== Mus musculus Hyou1 (Hypoxia up-regulated protein 1) (entries 1 to 288 of 577) ==

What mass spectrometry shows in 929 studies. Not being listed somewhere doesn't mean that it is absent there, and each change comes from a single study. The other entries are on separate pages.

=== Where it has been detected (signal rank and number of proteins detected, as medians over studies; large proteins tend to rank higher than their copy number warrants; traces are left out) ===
lacrimal gland  no. 14 of 1500 (1 study)
pancreatic islets  no. 30 of 5500 (7 studies, 5 to 53)
lung fibroblasts  no. 40 of 7100 (1 study)
pancreatic beta cells  no. 26 of 2700 (2 studies, 14 to 37)
MIN6 cells  no. 47 of 5600 (2 studies, 27 to 67)
spermatocytes  no. 62 of 7000 (1 study)
sublingual gland  no. 51 of 3900 (1 study)
round spermatids  no. 64 of 6100 (2 studies, 27 to 100)
intestinal crypt (Paneth cell-enriched)  no. 30 of 1000 (1 study)
NSC-34 cells  no. 79 of 6300 (1 study)
testis  no. 72 of 4800 (10 studies, middle half 56 to 120)
submandibular gland  no. 67 of 3900 (1 study)
spermatogonia  no. 90 of 5900 (2 studies, 32 to 150)
lineage-negative bone marrow cells  no. 81 of 4000 (1 study)
pancreas  no. 58 of 1800 (6 studies, 20 to 200)
LM3 cells  no. 110 of 5800 (1 study)
RAW264.7 cells  no. 92 of 3800 (6 studies, 52 to 230)
colon epithelium (Mus musculus with Citrobacter rodentium)  no. 120 of 6300 (1 study)
podocytes  no. 120 of 5500 (2 studies, 110 to 120)
KP-1 cells  no. 96 of 3600 (1 study)
B16 cells  no. 120 of 5600 (1 study)
pulmonary artery smooth muscle cells  no. 81 of 2200 (1 study)
embryo head  no. 150 of 7400 (1 study)
MII oocytes  no. 110 of 3800 (4 studies, 82 to 300)
cardiac endothelial cells  no. 81 of 2100 (1 study)
Hoxb8-FL cells  no. 91 of 2600 (1 study)
seminal vesicle  no. 46 of 560 (1 study)
colon epithelial cells  no. 140 of 4700 (5 studies, 120 to 340)
Th2 cells  no. 180 of 7200 (2 studies, 160 to 190)
Neuro-2a cells  no. 150 of 5200 (4 studies, 48 to 320)
Y1 cells  no. 120 of 3400 (1 study)
KPK cells  no. 130 of 3700 (1 study)
alveolar macrophages  no. 140 of 4000 (1 study)
spinal cord neural stem cells  no. 160 of 5400 (1 study)
prostate  no. 130 of 3100 (2 studies, 60 to 190)
1-cell embryo  no. 100 of 2000 (2 studies, 87 to 120)
MutuDC cells  no. 190 of 6400 (1 study)
pericytes  no. 170 of 5000 (1 study)
N9 microglia  no. 190 of 6300 (1 study)
cancer-associated fibroblasts  no. 180 of 5500 (1 study)
granulosa cells  no. 140 of 3200 (1 study)
MH22a cells  no. 190 of 6300 (1 study)
skin fibroblasts  no. 180 of 5400 (1 study)
hepatoma cells  no. 230 of 8600 (1 study)
anterior presomitic mesoderm  no. 220 of 7500 (1 study)
cortical neurons (Mus musculus with West Nile virus)  no. 180 of 4800 (1 study)
full-grown oocytes  no. 150 of 3200 (2 studies, 110 to 180)
intestinal smooth muscle  no. 80 of 960 (1 study)
late 1-cell embryo  no. 190 of 5200 (2 studies, 85 to 290)
germinal vesicle oocytes  no. 160 of 3800 (2 studies, 120 to 200)
spinal cord stem cell cultures  no. 190 of 4900 (1 study)
somites  no. 230 of 7500 (1 study)
blood progenitor cells  no. 240 of 8300 (1 study)
GT1-7 cells  no. 160 of 3700 (1 study)
TtT/GF cells  no. 120 of 2000 (1 study)
posterior presomitic mesoderm  no. 240 of 7400 (1 study)
intestinal organoids  no. 190 of 4600 (3 studies, 180 to 480)
proximal colon  no. 230 of 5900 (1 study)
fibroblasts  no. 240 of 6400 (2 studies, 170 to 310)
Paneth cells  no. 210 of 4600 (1 study)
embryo  no. 220 of 5400 (2 studies, 160 to 280)
blood basophils  no. 190 of 3700 (1 study)
Paneth cells (Mus musculus with Salmonella enterica)  no. 210 of 4600 (1 study)
liver endothelial cells  no. 200 of 4100 (1 study)
BMA3.1A7 cells  no. 230 of 5500 (1 study)
metaphase II oocytes  no. 130 of 1600 (1 study)
kidney medullary cells  no. 200 of 4200 (1 study)
late 2-cell embryo  no. 230 of 5200 (2 studies, 110 to 350)
type II pneumocytes  no. 130 of 1600 (1 study)
intestinal villus  no. 100 of 1000 (1 study)
activated B cells  no. 280 of 7800 (2 studies, 260 to 300)
ovary  no. 270 of 6900 (2 studies, 230 to 320)
ML-1 cells  no. 280 of 7000 (1 study)
AML cells  no. 250 of 5600 (1 study)
RAW264.7 cells (Mus musculus with Streptococcus suis)  no. 180 of 2800 (1 study)
alveolar type 2 cells  no. 210 of 3700 (1 study)
mixed forebrain culture  no. 200 of 3300 (1 study)
gastric epithelial cells  no. 240 of 4400 (1 study)
mini-oocytes  no. 280 of 6000 (1 study)
bone marrow-derived dendritic cells (Mus musculus with Murine coronavirus)  no. 180 of 2600 (1 study)
glomeruli  no. 360 of 9700 (1 study)
head  no. 280 of 5800 (1 study)
preosteoclasts  no. 280 of 5600 (1 study)
trachea  no. 130 of 1300 (1 study)
small intestine epithelium  no. 240 of 4200 (2 studies, 130 to 350)
CLU177 cells  no. 240 of 4100 (1 study)
NCU10K cells  no. 230 of 3600 (1 study)
lung tumor  no. 280 of 5000 (2 studies, 260 to 290)
2-cell embryo  no. 170 of 1800 (2 studies, 160 to 180)
pancreatic epithelial cells  no. 290 of 5400 (1 study)
retinal progenitor cells  no. 270 of 4700 (1 study)
monocytic MDSCs  no. 170 of 1900 (1 study)
bone marrow inflammatory monocytes  no. 320 of 6700 (1 study)
distal colon  no. 300 of 6000 (1 study)
J774A.1 cells  no. 230 of 3200 (2 studies, 160 to 290)
primary myoblasts  no. 290 of 5000 (2 studies, 170 to 410)
oocytes  no. 180 of 2000 (8 studies, middle half 79 to 250)
forebrain excitatory neurons  no. 280 of 4700 (1 study)
spleen  no. 330 of 6300 (12 studies, middle half 200 to 460)
calvarial osteoblasts  no. 290 of 4800 (1 study)
LLC cells  no. 310 of 5500 (1 study)
colon (Mus musculus with Citrobacter rodentium)  no. 290 of 4700 (1 study)
natural killer cells  no. 290 of 4600 (2 studies, 240 to 330)
bEnd.3 cells  no. 320 of 5300 (2 studies, 270 to 360)
C2C12 myoblasts  no. 180 of 1700 (1 study)
mesangial cells  no. 260 of 3500 (1 study)
lymph node T cells  no. 360 of 7000 (1 study)
tenocytes  no. 350 of 6200 (1 study)
gastruloids  no. 320 of 5000 (1 study)
ileum  no. 180 of 1600 (3 studies, 180 to 410)
cultured hippocampal neurons  no. 300 of 4400 (1 study)
bone marrow-derived macrophages  no. 270 of 3600 (13 studies, middle half 130 to 640)
hematopoietic progenitor cells  no. 370 of 6600 (1 study)
spleen B cells  no. 350 of 5900 (2 studies, 330 to 370)
IMG microglial cells  no. 400 of 7700 (2 studies, 340 to 460)
fetal liver HSPCs  no. 280 of 3800 (1 study)
cytotoxic T cells  no. 370 of 6600 (5 studies, 270 to 380)
osteoclasts  no. 270 of 3400 (1 study)
liver sinusoidal endothelial cells  no. 380 of 6500 (1 study)
hematopoietic stem cells  no. 340 of 5100 (2 studies, 110 to 570)
bone marrow monocytes  no. 300 of 4100 (1 study)
large intestine  no. 410 of 7300 (1 study)
B cells  no. 370 of 6000 (3 studies, 240 to 590)
glomerular endothelial cells  no. 310 of 4000 (1 study)
tear fluid  no. 180 of 1300 (2 studies, 130 to 220)
muscle satellite cells  no. 250 of 2700 (1 study)
cortical astrocytes  no. 300 of 3900 (2 studies, 290 to 320)
spinal cord macrophages  no. 450 of 8400 (1 study)
kidney glomerulus  no. 470 of 8800 (1 study)
peritoneal exudate cells  no. 340 of 4700 (1 study)
NIH-3T3 cells  no. 330 of 4300 (9 studies, middle half 320 to 540)
bone marrow-derived dendritic cells  no. 270 of 2900 (2 studies, 200 to 340)
MEF cells  no. 370 of 5100 (1 study)
macrophages  no. 380 of 5500 (2 studies, 210 to 550)
dendritic cells  no. 120 of 560 (1 study)
Ba/F3 cells  no. 370 of 4900 (3 studies, 310 to 400)
Th17 cells  no. 360 of 4600 (2 studies, 350 to 360)
B16-F10 cells  no. 450 of 7400 (1 study)
Hoxb8 progenitor cells  no. 370 of 4800 (1 study)
liver  no. 360 of 4300 (99 studies, middle half 220 to 560)
Purkinje cells  no. 280 of 2600 (1 study)
prefrontal cortex  no. 410 of 5600 (4 studies, 360 to 580)
lung adenocarcinoma cells  no. 420 of 5500 (1 study)
activated splenocytes  no. 400 of 5000 (1 study)
sperm  no. 370 of 4200 (3 studies, 30 to 460)
lens  no. 320 of 3100 (2 studies, 300 to 340)
γδT17 cells  no. 450 of 6100 (1 study)
immortalized macrophages  no. 340 of 3400 (2 studies, 220 to 450)
mIMCD-3 cells  no. 410 of 5100 (2 studies, 330 to 490)
cortical projection neurons  no. 220 of 1400 (1 study)
mast cells  no. 480 of 6600 (1 study)
neocortex  no. 420 of 5100 (1 study)
blood myeloid cells  no. 460 of 6000 (1 study)
lung neutrophils  no. 380 of 4000 (2 studies, 230 to 520)
lung tumor-derived cells  no. 250 of 1800 (1 study)
intestinal epithelial cells  no. 510 of 7300 (1 study)
activated CD4+ T cells  no. 410 of 4600 (2 studies, 390 to 440)
BV-2 cells  no. 470 of 6000 (5 studies, 300 to 610)
colon  no. 360 of 3300 (12 studies, middle half 270 to 480)
kidney tubules  no. 490 of 6100 (2 studies, 470 to 500)
embryonic fibroblasts  no. 440 of 4800 (26 studies, middle half 250 to 530)
peritoneal mast cells  no. 430 of 4700 (1 study)
liver-recruited macrophages  no. 430 of 4600 (1 study)
neuroblastoma tumor  no. 580 of 8200 (2 studies, 530 to 620)
stomach  no. 560 of 7700 (3 studies, 460 to 630)
AML12 cells  no. 400 of 4100 (3 studies, 360 to 640)
Renca cells  no. 190 of 920 (1 study)
dorsal root ganglion  no. 570 of 7900 (3 studies, 170 to 620)
hepatocytes  no. 470 of 5300 (4 studies, 110 to 640)
reprogrammed hepatocytes  no. 400 of 3800 (1 study)
primary hepatocytes  no. 460 of 4900 (2 studies, 280 to 630)
CGR8 cells  no. 510 of 6000 (1 study)
small intestine  no. 510 of 6000 (2 studies, 460 to 560)
epididymal white adipose tissue  no. 460 of 4800 (5 studies, 390 to 1100)
embryonic stem cells  no. 470 of 4900 (26 studies, middle half 380 to 620)
hippocampal slice culture  no. 280 of 1800 (1 study)
colon absorptive progenitor cells  no. 270 of 1600 (1 study)
forebrain  no. 460 of 4700 (2 studies, 350 to 570)
CD8+ T cells  no. 540 of 6500 (15 studies, middle half 380 to 750)
colonic mucus  no. 260 of 1500 (1 study)
4-cell embryo  no. 280 of 1700 (4 studies, 130 to 400)
bone marrow pro/pre-B cells  no. 450 of 4200 (1 study)
Hoxb8-derived macrophages  no. 500 of 5100 (2 studies, 420 to 580)
medial prefrontal cortex  no. 340 of 2400 (1 study)
T-cell blasts  no. 440 of 4100 (1 study)
forepaw  no. 410 of 3500 (1 study)
cortical thymic epithelial cells  no. 380 of 2900 (1 study)
cultured microglia  no. 590 of 7000 (1 study)
cortical neurons  no. 490 of 4900 (9 studies, middle half 430 to 690)
preCFU-E bone marrow progenitors  no. 470 of 4400 (1 study)
thymus  no. 630 of 7800 (3 studies, 440 to 670)
back skin  no. 430 of 3600 (1 study)
kidney abscess (Mus musculus with Staphylococcus aureus)  no. 330 of 2100 (1 study)
jejunum  no. 490 of 4500 (4 studies, 150 to 2000)
preMegE bone marrow progenitors  no. 480 of 4200 (1 study)
pancreatic cancer cells  no. 630 of 7100 (1 study)
lung  no. 530 of 5000 (21 studies, middle half 380 to 690)
femur  no. 590 of 6200 (1 study)
suprachiasmatic nucleus  no. 290 of 1500 (1 study)
primary neurons  no. 530 of 5000 (2 studies, 500 to 560)
neural stem cells  no. 450 of 3600 (4 studies, 200 to 540)
colon enterocytes  no. 290 of 1500 (1 study)
immortalized bone marrow-derived macrophages  no. 500 of 4400 (5 studies, 170 to 720)
Hoxb8-derived neutrophils  no. 470 of 3900 (1 study)
colon secretory progenitor cells  no. 260 of 1100 (1 study)
ileum (Mus musculus with Schistosoma mansoni)  no. 250 of 1100 (1 study)
gonadal white adipocytes  no. 670 of 7600 (1 study)
iKras PDAC cells  no. 550 of 5100 (1 study)
cortical cultures (Mus musculus with Human alphaherpesvirus 1)  no. 490 of 4100 (1 study)
dorsal root ganglion macrophages  no. 330 of 1900 (1 study)
bone marrow neutrophils  no. 470 of 3700 (4 studies, 320 to 640)
LSK hematopoietic stem and progenitor cells  no. 300 of 1500 (1 study)
MPC3 cells  no. 390 of 2500 (1 study)
pluripotent stem cells  no. 660 of 7000 (1 study)
brain endothelial cells  no. 440 of 3100 (7 studies, 230 to 640)
hippocampal neurons  no. 680 of 7300 (2 studies, 610 to 740)
forearm bone  no. 640 of 6400 (1 study)
muscle stem cells  no. 610 of 5900 (2 studies, 460 to 760)
pelvis  no. 630 of 6100 (1 study)
gonadal adipose tissue  no. 660 of 6400 (1 study)
T cells  no. 590 of 5100 (4 studies, 340 to 940)
naive CD4+ T cells  no. 490 of 3500 (4 studies, 280 to 710)
splenic red pulp macrophages  no. 660 of 6400 (1 study)
leukemia stem cells  no. 650 of 6100 (2 studies, 590 to 710)
marginal zone B cells  no. 590 of 4900 (1 study)
splenic marginal zone B cells  no. 590 of 4900 (1 study)
bone marrow  no. 560 of 4400 (4 studies, 370 to 930)
oocytes and preimplantation embryos  no. 440 of 2600 (1 study)
cecal submucosal edema  no. 390 of 2100 (1 study)
visceral adipose tissue  no. 680 of 6300 (2 studies, 640 to 730)
peritoneal macrophages  no. 710 of 6800 (1 study)
diaphragm  no. 680 of 6100 (1 study)
C2C12 cells  no. 670 of 6100 (2 studies, 620 to 730)
CD4+ T cells  no. 680 of 6100 (9 studies, middle half 530 to 900)
EpH4 cells  no. 370 of 1800 (1 study)
tail tendon  no. 420 of 2300 (1 study)
colon crypt stem cells  no. 350 of 1600 (1 study)
lymph node fibroblastic reticular cells  no. 460 of 2800 (1 study)
intestine  no. 690 of 6000 (4 studies, 95 to 1800)
subcutaneous white adipose tissue  no. 690 of 6100 (3 studies, 660 to 1200)
lung endothelial cells  no. 270 of 900 (1 study)
glomerulus  no. 580 of 4200 (5 studies, 280 to 930)
abscess interface (Mus musculus with Staphylococcus aureus)  no. 420 of 2200 (1 study)
blastocyst  no. 590 of 4300 (4 studies, 320 to 1500)
aortic arch  no. 400 of 1900 (2 studies, 200 to 610)
embryonic cerebral cortex  no. 720 of 6200 (2 studies, 450 to 990)
cecum  no. 600 of 4200 (1 study)
thalamus  no. 690 of 5200 (2 studies, 570 to 800)
neural retina  no. 760 of 6200 (2 studies, 690 to 830)
naive CD8+ T cells  no. 660 of 4700 (2 studies, 660 to 670)
kidney  no. 660 of 4600 (29 studies, middle half 480 to 850)
cardiac outflow tract  no. 770 of 6200 (1 study)
neural progenitor cells  no. 670 of 4600 (2 studies, 550 to 780)
ventral tegmental area  no. 580 of 3200 (1 study)
pre-B cells  no. 570 of 3000 (2 studies, 360 to 770)
thoracic aorta  no. 920 of 7900 (1 study)
E0771 cells  no. 800 of 6000 (1 study)
microglia  no. 780 of 5600 (10 studies, middle half 670 to 1000)
adipose tissue  no. 840 of 6500 (1 study)
calvaria  no. 700 of 4600 (1 study)
cortical cultures  no. 540 of 2700 (2 studies, 490 to 590)
bone marrow-derived macrophages (Mus musculus with Mycobacterium avium)  no. 490 of 2100 (1 study)
brain  no. 710 of 4400 (46 studies, middle half 440 to 1100)
hippocampal CA pyramidal cell layer  no. 650 of 3800 (1 study)
inhibitory forebrain neurons  no. 660 of 3800 (1 study)
Pfa1 cells  no. 690 of 4100 (1 study)
circle of Willis  no. 680 of 4000 (1 study)
8-cell embryo  no. 480 of 1900 (4 studies, 240 to 670)
corpus callosum  no. 780 of 5100 (2 studies, 440 to 1100)
cortico-hippocampal neurons  no. 680 of 3800 (1 study)
activated T cells  no. 540 of 2300 (1 study)
striatum  no. 770 of 4700 (11 studies, middle half 670 to 1100)
gonadal white adipose tissue  no. 370 of 1000 (1 study)
intestinal crypts  no. 700 of 3800 (2 studies, 380 to 1000)
heart left ventricle  no. 740 of 4200 (5 studies, 680 to 1200)
cochlea  no. 410 of 1300 (1 study)
intestinal juice  no. 220 of 360 (1 study)
right atrium  no. 860 of 5500 (2 studies, 730 to 990)
small cell lung cancer cells  no. 900 of 5700 (1 study)
brown adipose tissue  no. 740 of 3800 (12 studies, middle half 580 to 850)
left atrium  no. 870 of 5300 (2 studies, 710 to 1000)
cortex  no. 700 of 3400 (4 studies, 330 to 1100)
pancreatic cancer organoids  no. 870 of 5100 (1 study)
C2C12 myotubes  no. 740 of 3700 (4 studies, 360 to 1500)
renal proximal tubule cells  no. 550 of 2000 (1 study)
dentate gyrus granule cell layer  no. 750 of 3700 (1 study)
rectus femoris muscle  no. 640 of 2700 (1 study)
muscle  no. 740 of 3500 (2 studies, 440 to 1000)